hpd (4-hydroxyphenylpyruvate dioxygenase) in Pseudomonas aeruginosa [Q9I576]

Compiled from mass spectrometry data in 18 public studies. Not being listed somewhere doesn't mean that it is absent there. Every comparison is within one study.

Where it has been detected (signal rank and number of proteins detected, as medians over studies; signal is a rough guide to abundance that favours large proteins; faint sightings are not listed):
- cultured cells | no. 270 of 2700 (14 studies, middle half 120 to 600)
- cultured cells (Pseudomonas aeruginosa with Pseudomonas phage phiKZ) | no. 700 of 3000 (2 studies, 690 to 700)
- pellicle biofilm | no. 930 of 1800 (1 study)
- cultured cells (Pseudomonas aeruginosa with Pseudomonas phage WCHPA-P1) | no. 2300 of 3400 (1 study)

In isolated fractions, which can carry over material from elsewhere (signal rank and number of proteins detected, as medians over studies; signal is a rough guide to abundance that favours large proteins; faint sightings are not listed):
- cultured cells, membranes | no. 180 of 3600 (1 study)
- cultured cells, cell surface | no. 190 of 930 (1 study)

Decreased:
- Pseudomonas aeruginosa clinical isolate LESB58 grown in cation-adjusted Mueller-Hinton broth | carbenicillin (4 h) vs untreated 4 h control | 2.4× (n=4)
- Pseudomonas aeruginosa clinical isolate LESlike1 grown in cation-adjusted Mueller-Hinton broth | hydrogen peroxide (2 h) vs untreated 2 h control | 1.5× (n=4)
- Pseudomonas aeruginosa UCBPP-PA14 cells in MOPS minimal medium | nutrient-replete growth vs 48 h nitrogen starvation | 19× (n=4)